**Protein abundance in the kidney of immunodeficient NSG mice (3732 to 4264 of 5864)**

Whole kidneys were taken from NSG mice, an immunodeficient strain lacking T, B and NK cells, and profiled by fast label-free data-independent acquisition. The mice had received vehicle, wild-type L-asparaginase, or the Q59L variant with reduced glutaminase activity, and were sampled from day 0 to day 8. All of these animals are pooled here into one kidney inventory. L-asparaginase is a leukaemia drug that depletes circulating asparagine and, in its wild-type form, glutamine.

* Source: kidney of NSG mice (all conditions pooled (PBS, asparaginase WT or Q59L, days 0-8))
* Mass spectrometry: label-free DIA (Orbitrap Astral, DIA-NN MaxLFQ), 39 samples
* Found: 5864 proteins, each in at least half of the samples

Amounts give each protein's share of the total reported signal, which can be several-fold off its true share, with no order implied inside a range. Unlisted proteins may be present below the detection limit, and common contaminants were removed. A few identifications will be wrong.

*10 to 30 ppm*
* 2310061I04Rik – RIKEN cDNA 2310061I04 gene
* Abcc4 – ATP-binding cassette sub-family C member 4
* Abhd16a – Phosphatidylserine lipase ABHD16A
* Acsl4 – Long-chain-fatty-acid--CoA ligase 4
* Adap1 – ArfGAP with dual PH domains 1
* Adap2 – Arf-GAP with dual PH domain-containing protein 2
* Adgrg1 – Adhesion G-protein coupled receptor G1
* Adgrg4 – Adhesion G-protein coupled receptor G4
* Agap1 – Arf-GAP with GTPase, ANK repeat and PH domain-containing protein 1
* Ahctf1 – Protein ELYS
* Aldh1a2 – Retinal dehydrogenase 2
* Aldh1b1 – Aldehyde dehydrogenase X, mitochondrial
* Alkbh3 – Alpha-ketoglutarate-dependent dioxygenase alkB homolog 3
* Alox12 – Polyunsaturated fatty acid lipoxygenase ALOX12
* Als2 – Alsin
* Amfr – E3 ubiquitin-protein ligase AMFR
* Amot – Angiomotin
* Anapc13 – Anaphase-promoting complex subunit 13
* Angptl7 – Angiopoietin-related protein 7
* Ankhd1 – Ankyrin repeat and KH domain containing 1
* Anks1a – Ankyrin repeat and SAM domain-containing protein 1A
* Ano10 – Anoctamin-10
* Aplp2 – Amyloid beta precursor like protein 2
* Arap3 – Arf-GAP with Rho-GAP domain, ANK repeat and PH domain-containing protein 3
* Arhgef17 – Rho guanine nucleotide exchange factor 17
* Arid1b – AT-rich interactive domain-containing protein 1B
* Arid2 – AT-rich interactive domain-containing protein 2
* Arl6 – ADP-ribosylation factor-like protein 6
* Arl6ip4 – ADP-ribosylation factor-like protein 6-interacting protein 4
* Asah2 – Neutral ceramidase
* Ascc3 – Activating signal cointegrator 1 complex subunit 3
* Asns – Asparagine synthetase [glutamine-hydrolyzing]
* Atg5 – Autophagy protein 5
* Atg7 – Ubiquitin-like modifier-activating enzyme ATG7
* Atl2 – Atlastin-2
* Atpaf2 – ATP synthase mitochondrial F1 complex assembly factor 2
* Avl9 – Late secretory pathway protein AVL9 homolog
* Baiap2l1 – BAR/IMD domain-containing adapter protein 2-like 1
* Bcr – Breakpoint cluster region protein
* Brap – BRCA1-associated protein
* Brd7 – Bromodomain-containing protein 7
* Brox – BRO1 domain-containing protein BROX
* C2 – Complement C2
* C6 – Complement component C6
* C8g – Complement component C8 gamma chain
* Cadm4 – Cell adhesion molecule 4
* Cant1 – Soluble calcium-activated nucleotidase 1
* Carmil1 – F-actin-uncapping protein LRRC16A
* Caskin2 – Caskin-2
* Castor2 – Cytosolic arginine sensor for mTORC1 subunit 2
* Cbr3 – Carbonyl reductase [NADPH] 3
* Cc2d1a – Coiled-coil and C2 domain-containing protein 1A
* Ccdc127 – Coiled-coil domain-containing protein 127
* Ccny – Cyclin-Y
* Cd151 – CD151 antigen
* Cd200 – OX-2 membrane glycoprotein
* Cdc26 – Anaphase-promoting complex subunit CDC26
* Cdc42bpg – Serine/threonine-protein kinase MRCK gamma
* Cdc73 – Parafibromin
* Cdkn2aip – CDKN2A-interacting protein
* Cdkn2aipnl – CDKN2AIP N-terminal-like protein
* Cdv3 – Protein CDV3
* Cep170b – Centrosomal protein of 170 kDa protein B
* Cetn3 – Centrin-3
* Cfap36 – Cilia- and flagella-associated protein 36
* Champ1 – Chromosome alignment-maintaining phosphoprotein 1
* Chchd6 – MICOS complex subunit Mic25
* Chia – Acidic mammalian chitinase
* Chlsn – Cholesin
* Chmp7 – Charged multivesicular body protein 7
* Churc1 – Protein Churchill
* Ciao2a – Cytosolic iron-sulfur assembly component 2A
* Cideb – Lipid transferase CIDEB
* Cmc2 – COX assembly mitochondrial protein 2 homolog
* Cmtr1 – Cap-specific mRNA (nucleoside-2'-O-)-methyltransferase 1
* Cog1 – Conserved oligomeric Golgi complex subunit 1
* Cog2 – Conserved oligomeric Golgi complex subunit 2
* Cog3 – Conserved oligomeric Golgi complex subunit 3
* Cog4 – Conserved oligomeric Golgi complex subunit 4
* Col4a1 – Collagen alpha-1(IV) chain
* Coq10b – Coenzyme Q-binding protein COQ10 homolog B, mitochondrial
* Coq3 – Ubiquinone biosynthesis O-methyltransferase, mitochondrial
* Coq8b – Atypical kinase COQ8B, mitochondrial
* Cox16 – Cytochrome c oxidase assembly protein COX16 homolog, mitochondrial
* Cox18 – Cytochrome c oxidase assembly protein COX18, mitochondrial
* Cox20 – Cytochrome c oxidase assembly protein COX20, mitochondrial
* Cpsf2 – Cleavage and polyadenylation specificity factor subunit 2
* Creb1 – Cyclic AMP-responsive element-binding protein 1
* Crlf3 – Cytokine receptor-like factor 3
* Crnkl1 – Crooked neck-like protein 1
* Csnk1d – Casein kinase I isoform delta
* Cstf3 – Cleavage stimulation factor subunit 3
* Cwc15 – Spliceosome-associated protein CWC15 homolog
* Cyb5r4 – Cytochrome b5 reductase 4
* Cyfip2 – Cytoplasmic FMR1-interacting protein 2
* Cyp20a1 – Cytochrome P450 20A1
* Cyp2d26 – Cytochrome P450 2D26
* Cyp2j13 – unspecific monooxygenase
* Cyrib – CYFIP-related Rac1 interactor B
* Dapk2 – Death-associated protein kinase 2
* Dcaf11 – DDB1- and CUL4-associated factor 11
* Dcaf5 – DDB1- and CUL4-associated factor 5
* Dctn6 – Dynactin subunit 6
* Ddrgk1 – DDRGK domain-containing protein 1
* Ddx18 – ATP-dependent RNA helicase DDX18
* Dennd4c – DENN domain-containing protein 4C
* Dhx36 – ATP-dependent DNA/RNA helicase DHX36
* Dido1 – Death-inducer obliterator 1
* Dip2b – Disco-interacting protein 2 homolog B
* Dis3 – Exosome complex exonuclease RRP44
* Dis3l – DIS3-like exonuclease 1
* Dlgap4 – Disks large-associated protein 4
* Dnaaf10 – Dynein axonemal assembly factor 10
* Dnah7c – Dynein axonemal heavy chain 7
* Dnajb6 – DnaJ homolog subfamily B member 6
* Dnajc7 – DnaJ homolog subfamily C member 7
* Dock4 – Dedicator of cytokinesis protein 4
* Dock5 – Dedicator of cytokinesis protein 5
* Drap1 – Dr1-associated corepressor
* Dsg2 – Desmoglein-2
* Dus3l – tRNA-dihydrouridine(47) synthase [NAD(P)(+)]-like
* Dusp3 – Dual specificity protein phosphatase 3
* Dyrk1a – Dual specificity tyrosine-phosphorylation-regulated kinase 1A
* Egf – Pro-epidermal growth factor
* Egln1 – Egl nine homolog 1
* Eif2ak2 – Interferon-induced, double-stranded RNA-activated protein kinase
* Eif4ebp2 – Eukaryotic translation initiation factor 4E-binding protein 2
* Elp1 – Elongator complex protein 1
* Emb – Embigin
* Eml1 – Echinoderm microtubule-associated protein-like 1
* Enah – Protein enabled homolog
* Engase – Cytosolic endo-beta-N-acetylglucosaminidase
* Enpp6 – Glycerophosphocholine cholinephosphodiesterase ENPP6
* Entpd5 – Ectonucleoside triphosphate diphosphohydrolase 5
* Eogt – EGF domain-specific O-linked N-acetylglucosamine transferase
* Epg5 – Ectopic P granules protein 5 homolog
* Epn2 – Epsin-2
* Epn3 – Epsin-3
* Erlin1 – Erlin-1
* Errfi1 – ERBB receptor feedback inhibitor 1
* Esrp2 – Epithelial splicing regulatory protein 2
* Esyt1 – Extended synaptotagmin-1
* Esyt2 – Extended synaptotagmin-2
* Etv6 – Transcription factor ETV6
* Exosc8 – Exosome complex component RRP43
* Fads3 – Fatty acid desaturase 3
* Fam120c – Constitutive coactivator of PPAR-gamma-like protein 2
* Fam210a – Protein FAM210A
* Fam98a – Protein FAM98A
* Fam98c – Family with sequence similarity 98, member C
* Fermt3 – Fermitin family homolog 3
* Fez2 – Fasciculation and elongation protein zeta-2
* Fhod1 – FH1/FH2 domain-containing protein 1
* Filip1l – Filamin A-interacting protein 1-like
* Fitm2 – Acyl-coenzyme A diphosphatase FITM2
* Fmnl2 – Formin-like protein 2
* Fnbp4 – Formin-binding protein 4
* Foxred1 – FAD-dependent oxidoreductase domain-containing protein 1
* Fpgt – Fucose-1-phosphate guanylyltransferase
* Frg1 – Protein FRG1
* Fv4 – Retrovirus-related Env polyprotein from Fv-4 locus
* Fyb1 – FYN-binding protein 1
* Gale – UDP-glucose 4-epimerase
* Galnt1 – Polypeptide N-acetylgalactosaminyltransferase 1
* Galnt11 – Polypeptide N-acetylgalactosaminyltransferase 11
* Galnt2 – Polypeptide N-acetylgalactosaminyltransferase 2
* Galnt7 – N-acetylgalactosaminyltransferase 7
* Gas6 – Growth arrest-specific protein 6
* Gatad2a – Transcriptional repressor p66 alpha
* Gatb – Glutamyl-tRNA(Gln) amidotransferase subunit B, mitochondrial
* Gemin5 – Gem-associated protein 5
* Gfod2 – Glucose-fructose oxidoreductase domain-containing protein 2
* Gigyf1 – GRB10-interacting GYF protein 1
* Gkap1 – G kinase-anchoring protein 1
* Glb1l2 – Beta-galactosidase-1-like protein 2
* Glrx2 – Glutaredoxin-2, mitochondrial
* Gnl2 – Nucleolar GTP-binding protein 2
* Gnl3 – Guanine nucleotide-binding protein-like 3
* Golga7 – Golgin subfamily A member 7
* Gorasp1 – Golgi reassembly-stacking protein 1
* Gpam – Glycerol-3-phosphate acyltransferase 1, mitochondrial
* Gpatch11 – G patch domain-containing protein 11
* Gpatch8 – G patch domain-containing protein 8
* Gramd1b – Protein Aster-B
* Grb7 – Growth factor receptor-bound protein 7
* Grk2 – Beta-adrenergic receptor kinase 1
* Grtp1 – Growth hormone-regulated TBC protein 1
* Gsk3b – Glycogen synthase kinase-3 beta
* Gtf2f1 – General transcription factor IIF subunit 1
* Gtpbp8 – GTP-binding protein 8
* Gyg1 – Glycogenin-1
* Hccs – Holocytochrome c-type synthase
* Heatr5b – HEAT repeat-containing protein 5B
* Herc4 – Probable E3 ubiquitin-protein ligase HERC4
* Hgsnat – Heparan-alpha-glucosaminide N-acetyltransferase
* Hikeshi – Protein Hikeshi
* Hmbs – Porphobilinogen deaminase
* Hmgn2 – Non-histone chromosomal protein HMG-17
* Hnf1b – Hepatocyte nuclear factor 1-beta
* Homer1 – Homer protein homolog 1
* Homer3 – Homer protein homolog 3
* Hsd3b4 – NADPH-dependent 3-keto-steroid reductase Hsd3b4
* Hspa2 – Heat shock-related 70 kDa protein 2
* Hycc2 – Hyccin 2
* Ifit3 – Interferon-induced protein with tetratricopeptide repeats 3
* Ift22 – Intraflagellar transport protein 22 homolog
* Igf1r – Insulin-like growth factor 1 receptor
* Inppl1 – Phosphatidylinositol 3,4,5-trisphosphate 5-phosphatase 2
* Insr – Insulin receptor
* Ipo9 – Importin-9
* Ireb2 – Iron-responsive element-binding protein 2
* Itch – E3 ubiquitin-protein ligase Itchy
* Ivns1abp – Influenza virus NS1A-binding protein homolog
* Kank4 – KN motif and ankyrin repeat domain-containing protein 4
* Kazn – Kazrin
* Kcnj16 – Inward rectifier potassium channel 16
* Kdsr – 3-ketodihydrosphingosine reductase
* Kel – Kell blood group glycoprotein homolog
* Khdrbs3 – KH domain-containing, RNA-binding, signal transduction-associated protein 3
* Kif16b – Kinesin-like protein KIF16B
* Kif2a – Kinesin-like protein KIF2A
* Klhl9 – Kelch-like protein 9
* Kpna6 – Importin subunit alpha-7
* Kynu – Kynureninase
* Lama2 – Laminin subunit alpha-2
* Lama3 – Laminin subunit alpha-3
* Lclat1 – Lysocardiolipin acyltransferase 1
* Lemd3 – Inner nuclear membrane protein Man1
* Lifr – Leukemia inhibitory factor receptor
* Lig3 – DNA ligase 3
* Lipe – Hormone-sensitive lipase
* Lmf1 – Lipase maturation factor 1
* Lmtk2 – Serine/threonine-protein kinase LMTK2
* Lnpk – Endoplasmic reticulum junction formation protein lunapark
* Lrrc19 – Leucine-rich repeat-containing protein 19
* Lrrc8d – Volume-regulated anion channel subunit LRRC8D
* Lsm14a – Protein LSM14 homolog A
* Mad1l1 – Mitotic spindle assembly checkpoint protein MAD1
* Maob – Amine oxidase [flavin-containing] B
* Map2 – Microtubule-associated protein 2
* Mapk9 – Mitogen-activated protein kinase 9
* Marchf5 – E3 ubiquitin-protein ligase MARCHF5
* Masp2 – Mannan-binding lectin serine protease 2
* Mboat7 – Membrane-bound acylglycerophosphatidylinositol O-acyltransferase MBOAT7
* Mcm2 – DNA replication licensing factor MCM2
* Mcm5 – DNA replication licensing factor MCM5
* Mcm6 – DNA replication licensing factor MCM6
* Mcrip1 – Mapk-regulated corepressor-interacting protein 1
* Meak7 – MTOR-associated protein MEAK7
* Med22 – Mediator of RNA polymerase II transcription subunit 22
* Med28 – Mediator of RNA polymerase II transcription subunit 28
* Mepce – 7SK snRNA methylphosphate capping enzyme
* Mertk – Tyrosine-protein kinase Mer
* Met – Hepatocyte growth factor receptor
* Mff – Mitochondrial fission factor
* Mgat1 – Alpha-1,3-mannosyl-glycoprotein 2-beta-N-acetylglucosaminyltransferase
* Mical3 – [F-actin]-monooxygenase MICAL3
* Mipep – Mitochondrial intermediate peptidase
* Mlst8 – Target of rapamycin complex subunit LST8
* Mnat1 – CDK-activating kinase assembly factor MAT1
* Mocos – Molybdenum cofactor sulfurase
* Mogat1 – 2-acylglycerol O-acyltransferase 1
* Mphosph10 – U3 small nucleolar ribonucleoprotein protein MPP10
* Mrpl30 – Large ribosomal subunit protein uL30m
* Mrpl34 – Large ribosomal subunit protein bL34m
* Mrpl55 – Large ribosomal subunit protein mL55
* Mrps11 – Small ribosomal subunit protein uS11m
* Mrps14 – Small ribosomal subunit protein uS14m
* Mrps33 – Small ribosomal subunit protein mS33
* Mrto4 – mRNA turnover protein 4 homolog
* Mthfd1l – Monofunctional C1-tetrahydrofolate synthase, mitochondrial
* Mtmr12 – Myotubularin-related protein 12
* Mtmr2 – Phosphatidylinositol-3,5-bisphosphate 3-phosphatase MTMR2
* Mtmr9 – Myotubularin-related protein 9
* Mtus1 – Microtubule-associated tumor suppressor 1 homolog
* Myo19 – Unconventional myosin-XIX
* Naa38 – N-alpha-acetyltransferase 38, NatC auxiliary subunit
* Naalad2 – N-acetylated-alpha-linked acidic dipeptidase 2
* Ncbp1 – Nuclear cap-binding protein subunit 1
* Ncoa3 – Nuclear receptor coactivator 3
* Ncor1 – Nuclear receptor corepressor 1
* Ndufaf7 – Protein arginine methyltransferase NDUFAF7, mitochondrial
* Necab1 – N-terminal EF-hand calcium-binding protein 1
* Nf1 – Neurofibromin
* Ngly1 – Peptide-N(4)-(N-acetyl-beta-glucosaminyl)asparagine amidase
* Nherf4 – Na(+)/H(+) exchange regulatory cofactor NHE-RF4
* Niban1 – Protein Niban 1
* Nifk – MKI67 FHA domain-interacting nucleolar phosphoprotein
* Nisch – Nischarin
* Nmnat1 – Nicotinamide/nicotinic acid mononucleotide adenylyltransferase 1
* Nop2 – 28S rRNA (cytosine-C(5))-methyltransferase
* Nr3c1 – Glucocorticoid receptor
* Nt5dc2 – 5'-nucleotidase domain containing 2
* Nudt16 – U8 snoRNA-decapping enzyme
* Nup107 – Nuclear pore complex protein Nup107
* Nup210 – Nuclear pore membrane glycoprotein 210
* Nup37 – Nucleoporin Nup37
* Nup85 – Nuclear pore complex protein Nup85
* Nxf1 – Nuclear RNA export factor 1
* Ogdhl – 2-oxoglutarate dehydrogenase-like, mitochondrial
* Osbpl1a – Oxysterol-binding protein-related protein 1
* Osgep – tRNA N6-adenosine threonylcarbamoyltransferase
* Otud4 – OTU domain-containing protein 4
* Otud7b – OTU domain-containing protein 7B
* P3h1 – Prolyl 3-hydroxylase 1
* P4ha1 – Prolyl 4-hydroxylase subunit alpha-1
* Pacs1 – Phosphofurin acidic cluster sorting protein 1
* Padi2 – Protein-arginine deiminase type-2
* Pafah1b3 – Platelet-activating factor acetylhydrolase IB subunit alpha1
* Pank1 – Pantothenate kinase 1
* Papln – Papilin
* Papola – Poly(A) polymerase alpha
* Pard6b – Partitioning defective 6 homolog beta
* Pcif1 – mRNA (2'-O-methyladenosine-N(6)-)-methyltransferase
* Pclo – Protein piccolo
* Pcna – Proliferating cell nuclear antigen
* Pdcd4 – Programmed cell death protein 4
* Pdcl3 – Phosducin-like protein 3
* Pde1a – Dual specificity calcium/calmodulin-dependent 3',5'-cyclic nucleotide phosphodiesterase 1A
* Pde4c – 3',5'-cyclic-AMP phosphodiesterase 4C
* Pdlim4 – PDZ and LIM domain protein 4
* Pdpk1 – 3-phosphoinositide-dependent protein kinase 1
* Pdzd8 – PDZ domain-containing protein 8
* Pes1 – Pescadillo homolog
* Pex6 – Peroxisomal ATPase PEX6
* Pgghg – Protein-glucosylgalactosylhydroxylysine glucosidase
* Phc2 – Polyhomeotic-like protein 2
* Phf3 – PHD finger protein 3
* Phkb – Phosphorylase b kinase regulatory subunit beta
* Phykpl – 5-phosphohydroxy-L-lysine phospho-lyase
* Pi4k2a – Phosphatidylinositol 4-kinase type 2-alpha
* Pip5k1c – Phosphatidylinositol 4-phosphate 5-kinase type-1 gamma
* Pkd2 – Polycystin-2
* Pkn1 – Serine/threonine-protein kinase N1
* Pkp3 – Plakophilin-3
* Plau – Urokinase-type plasminogen activator
* Plcg1 – 1-phosphatidylinositol 4,5-bisphosphate phosphodiesterase gamma-1
* Plek – Pleckstrin
* Plekho2 – Pleckstrin homology domain-containing family O member 2
* Pnpla6 – Patatin-like phospholipase domain-containing protein 6
* Poldip3 – Polymerase delta-interacting protein 3
* Polr2c – DNA-directed RNA polymerase II subunit RPB3
* Polr2e – DNA-directed RNA polymerases I, II, and III subunit RPABC1
* Polr2h – DNA-directed RNA polymerases I, II, and III subunit RPABC3
* Ppm1k – Protein phosphatase Mn(2+)-dependent 1K
* Ppp1r10 – Serine/threonine-protein phosphatase 1 regulatory subunit 10
* Ppp2r1b – Serine/threonine-protein phosphatase 2A 65 kDa regulatory subunit A beta isoform
* Ppp2r2d – Serine/threonine-protein phosphatase 2A 55 kDa regulatory subunit B delta isoform
* Ppp4r1 – Serine/threonine-protein phosphatase 4 regulatory subunit 1
* Ppp4r2 – Serine/threonine-protein phosphatase 4 regulatory subunit 2
* Pptc7 – Protein phosphatase PTC7 homolog
* Ppwd1 – Peptidylprolyl isomerase domain and WD repeat-containing protein 1
* Prkag2 – 5'-AMP-activated protein kinase subunit gamma-2
* Prkcz – Protein kinase C zeta type
* Prmt3 – Protein arginine N-methyltransferase 3
* Prpf31 – U4/U6 small nuclear ribonucleoprotein Prp31
* Prph – Peripherin
* Prrc2b – Protein PRRC2B
* Psmg2 – Proteasome assembly chaperone 2
* Ptpmt1 – Phosphatidylglycerophosphatase and protein-tyrosine phosphatase 1
* Ptpra – Receptor-type tyrosine-protein phosphatase alpha
* Ptprj – Receptor-type tyrosine-protein phosphatase eta
* Ptprm – Receptor-type tyrosine-protein phosphatase mu
* Pum2 – Pumilio homolog 2
* Pycr3 – Pyrroline-5-carboxylate reductase 3
* Q9CRC3 – UPF0235 protein C15orf40 homolog
* Q9D937 – Uncharacterized protein C11orf98 homolog
* R3hdm1 – R3H domain containing 1
* Rab4a – Ras-related protein Rab-4A
* Rab8a – Ras-related protein Rab-8A
* Rabgef1 – Rab5 GDP/GTP exchange factor
* Rabggtb – Geranylgeranyl transferase type-2 subunit beta
* Ranbp9 – Ran-binding protein 9
* Rasal2 – RAS protein activator like 2
* Raver1 – Ribonucleoprotein PTB-binding 1
* Rbbp5 – Retinoblastoma-binding protein 5
* Rbbp6 – E3 ubiquitin-protein ligase RBBP6
* Rbsn – Rabenosyn-5
* Rdh16f2 – Cis-retinol/3alpha hydroxysterol short-chain dehydrogenase-like protein
* Reck – Reversion-inducing cysteine-rich protein with Kazal motifs
* Reg1 – Lithostathine-1
* Rgl3 – Ral guanine nucleotide dissociation stimulator-like 3
* Rgs10 – Regulator of G-protein signaling 10
* Rilpl1 – RILP-like protein 1
* Rmnd1 – Required for meiotic nuclear division protein 1 homolog
* Rnf2 – E3 ubiquitin-protein ligase RING2
* Rnf20 – E3 ubiquitin-protein ligase BRE1A
* Rnf25 – E3 ubiquitin-protein ligase RNF25
* Rnf40 – E3 ubiquitin-protein ligase BRE1B
* Rngtt – mRNA-capping enzyme
* Rp2 – Protein XRP2
* Rpa1 – Replication protein A 70 kDa DNA-binding subunit
* Rptor – Regulatory-associated protein of mTOR
* Rtf2 – Replication termination factor 2
* Rtn3 – Reticulon-3
* Sash1 – SAM and SH3 domain-containing protein 1
* Sbno1 – Protein strawberry notch homolog 1
* Scgb1a1 – Uteroglobin
* Sco2 – Protein SCO2 homolog, mitochondrial
* Scyl1 – N-terminal kinase-like protein
* Selenop – Selenoprotein P
* Septin6 – Septin-6
* Sergef – Secretion-regulating guanine nucleotide exchange factor
* Sestd1 – SEC14 domain and spectrin repeat-containing protein 1
* Sgk2 – Serine/threonine-protein kinase Sgk2
* Sgpl1 – Sphingosine-1-phosphate lyase 1
* Sh3kbp1 – SH3 domain-containing kinase-binding protein 1
* Sil1 – Nucleotide exchange factor SIL1
* Sipa1 – Signal-induced proliferation-associated protein 1
* Skic3 – Superkiller complex protein 3
* Slain2 – SLAIN motif-containing protein 2
* Slc13a3 – Na(+)/dicarboxylate cotransporter 3
* Slc17a3
* Slc19a1 – Reduced folate transporter
* Slc22a4 – Solute carrier family 22 member 4
* Slc25a36 – Solute carrier family 25 member 36
* Slc27a4 – Long-chain fatty acid transport protein 4
* Slc2a1 – Solute carrier family 2, facilitated glucose transporter member 1
* Slc30a1 – Proton-coupled zinc antiporter SLC30A1
* Slc30a5 – Proton-coupled zinc antiporter SLC30A5
* Slc35b2 – Adenosine 3'-phospho 5'-phosphosulfate transporter 1
* Slc38a10 – Solute carrier family 38 member 10
* Slc9a1 – Sodium/hydrogen exchanger 1
* Smap1 – Stromal membrane-associated protein 1
* Smarcb1 – SWI/SNF-related matrix-associated actin-dependent regulator of chromatin subfamily B member 1
* Smg1 – Serine/threonine-protein kinase SMG1
* Snapin – SNARE-associated protein Snapin
* Snrk – SNF-related serine/threonine-protein kinase
* Snx15 – Sorting nexin-15
* Sos1 – Son of sevenless homolog 1
* Sparcl1 – SPARC-like protein 1
* Specc1l – Cytospin-A
* Spg7 – Mitochondrial inner membrane m-AAA protease component paraplegin
* Sphk2 – Sphingosine kinase 2
* Spon1 – Spondin-1
* Sptlc1 – Serine palmitoyltransferase 1
* Srpk2 – SRSF protein kinase 2
* Srxn1 – Sulfiredoxin-1
* Ssh3 – Protein phosphatase Slingshot homolog 3
* Stac2 – SH3 and cysteine-rich domain-containing protein 2
* Stambp – STAM-binding protein
* Stat5b – Signal transducer and activator of transcription 5B
* Stk38 – Serine/threonine-protein kinase 38
* Stk4 – Serine/threonine-protein kinase 4
* Strn4 – Striatin-4
* Supt6h – Transcription elongation factor SPT6
* Surf6 – Surfeit locus protein 6
* Tab1 – TGF-beta-activated kinase 1 and MAP3K7-binding protein 1
* Tanc1 – Protein TANC1
* Taok3 – Serine/threonine-protein kinase TAO3
* Tbc1d10b – TBC1 domain family member 10B
* Tbc1d17 – TBC1 domain family member 17
* Tbc1d23 – TBC1 domain family member 23
* Tbc1d8b – TBC1 domain family member 8B
* Tbc1d9b – TBC1 domain family member 9B
* Tbcd – Tubulin-specific chaperone D
* Tbl1x – F-box-like/WD repeat-containing protein TBL1X
* Tcn2 – Transcobalamin-2
* Tdrd7 – Tudor domain-containing protein 7
* Tecpr1 – Tectonin beta-propeller repeat-containing protein 1
* Tfrc – Transferrin receptor protein 1
* Tgfbi – Transforming growth factor-beta-induced protein ig-h3
* Tgoln2 – Trans-Golgi network integral membrane protein 2
* Thoc5 – THO complex subunit 5 homolog
* Thoc6 – THO complex subunit 6 homolog
* Thumpd3 – tRNA (guanine(6)-N(2))-methyltransferase THUMP3
* Tle3 – Transducin-like enhancer protein 3
* Tm7sf3 – Transmembrane 7 superfamily member 3
* Tmem120a – Transmembrane protein 120A
* Tmem126b – Complex I assembly factor TMEM126B, mitochondrial
* Tmem229a – Transmembrane protein 229A
* Tmem33 – Transmembrane protein 33
* Tmx3 – Protein disulfide-isomerase TMX3
* Tnrc6b – Trinucleotide repeat-containing gene 6B protein
* Tom1l1 – TOM1-like protein 1
* Tomm34 – Mitochondrial import receptor subunit TOM34
* Tor1a – Torsin-1A
* Tor1aip2 – Torsin-1A-interacting protein 2
* Tra2a – Transformer-2 protein homolog alpha
* Tra2b – Transformer-2 protein homolog beta
* Trappc9 – Trafficking protein particle complex subunit 9
* Trim32 – E3 ubiquitin-protein ligase TRIM32
* Trip12 – E3 ubiquitin-protein ligase TRIP12
* Trmu – Mitochondrial tRNA-specific 2-thiouridylase 1
* Trp53rka – non-specific serine/threonine protein kinase
* Tsfm – Elongation factor Ts, mitochondrial
* Tspyl1 – Testis-specific Y-encoded-like protein 1
* Ttc7a – Tetratricopeptide repeat protein 7A
* Ttpa – Alpha-tocopherol transfer protein
* Tubb1 – Tubulin beta-1 chain
* Txlng – Gamma-taxilin
* Tyw5 – tRNA wybutosine-synthesizing protein 5
* Uba7 – Ubiquitin-like modifier-activating enzyme 7
* Ubap1 – Ubiquitin-associated protein 1
* Ube2e2 – Ubiquitin-conjugating enzyme E2 E2
* Ube2j1 – Ubiquitin-conjugating enzyme E2 J1
* Ube4a – Ubiquitin conjugation factor E4 A
* Ubl7 – Ubiquitin-like protein 7
* Ubqln4 – Ubiquilin-4
* Ugt8 – 2-hydroxyacylsphingosine 1-beta-galactosyltransferase
* Unc45a – Protein unc-45 homolog A
* Upp1 – Uridine phosphorylase 1
* Uri1 – Unconventional prefoldin RPB5 interactor
* Usp6nl – USP6 N-terminal-like protein
* Vamp2 – Vesicle-associated membrane protein 2
* Vamp7 – Vesicle-associated membrane protein 7
* Vars2 – Valine--tRNA ligase, mitochondrial
* Vdr – Vitamin D3 receptor
* Vmac – Vimentin-type intermediate filament-associated coiled-coil protein
* Vps16 – Vacuolar protein sorting-associated protein 16 homolog
* Vwa1 – von Willebrand factor A domain-containing protein 1
* Washc3 – WASH complex subunit 3
* Wdr26 – WD repeat-containing protein 26
* Wdr45 – WD repeat domain phosphoinositide-interacting protein 4
* Wdr81 – WD repeat-containing protein 81
* Wwp1 – NEDD4-like E3 ubiquitin-protein ligase WWP1
* Wwp2 – NEDD4-like E3 ubiquitin-protein ligase WWP2
* Xab2 – Pre-mRNA-splicing factor SYF1
* Xrcc1 – DNA repair protein XRCC1
* Xrn1 – 5'-3' exoribonuclease 1
* Ybx2 – Y-box-binding protein 2
* Yipf3 – Protein YIPF3
* Yy1 – Transcriptional repressor protein YY1
* Zc3h11a – Zinc finger CCCH domain-containing protein 11A
* Zc3h7b – Zinc finger CCCH type containing 7B
* Zc3hav1 – Zinc finger CCCH-type antiviral protein 1
* Zdhhc5 – Palmitoyltransferase ZDHHC5
* Zfyve16 – Zinc finger FYVE domain-containing protein 16
* Zhx2 – Zinc fingers and homeoboxes protein 2
* Zmynd8 – Zinc finger, MYND-type containing 8
* Znf512 – Zinc finger protein 512
* Zranb2 – Zinc finger Ran-binding domain-containing protein 2
* Zzef1 – Zinc finger ZZ-type and EF-hand domain-containing protein 1